rtcb.S (RNA-splicing ligase RtcB homolog) in Xenopus laevis

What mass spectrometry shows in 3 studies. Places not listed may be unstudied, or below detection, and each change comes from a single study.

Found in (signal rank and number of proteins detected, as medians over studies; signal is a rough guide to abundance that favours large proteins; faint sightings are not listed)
oocytes — rank 3000 of 5100 (1 study)

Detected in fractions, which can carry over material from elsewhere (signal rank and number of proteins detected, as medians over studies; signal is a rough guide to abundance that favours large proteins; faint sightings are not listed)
egg extract, sucrose gradient fraction — rank 270 of 2000 (1 study)

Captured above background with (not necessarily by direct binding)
Staufen antibody IP vs control IgG IP — immunoprecipitates from size-exclusion void fractions of formaldehyde-crosslinked stage II Xenopus laevis oocyte lysate — 5.6x (n=4)